== CHLRE_07g350750v5 – Ubiquinol oxidase, Chlamydomonas reinhardtii ==

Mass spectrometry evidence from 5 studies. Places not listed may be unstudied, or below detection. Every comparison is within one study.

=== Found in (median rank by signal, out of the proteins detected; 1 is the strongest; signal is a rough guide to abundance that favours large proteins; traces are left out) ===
cultured cells | rank 2200 of 7100 (3 studies, 1200 to 3800)

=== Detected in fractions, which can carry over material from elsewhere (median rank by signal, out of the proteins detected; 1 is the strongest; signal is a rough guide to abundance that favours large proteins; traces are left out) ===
cultured cells, thylakoids | rank 450 of 2200 (1 study)

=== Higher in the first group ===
Chlamydomonas reinhardtii strain CC-2895 cells grown photoheterotrophically in TAP medium | 700 nM AZD8055 (60 min) vs 0 min control | 3.9× (n=4)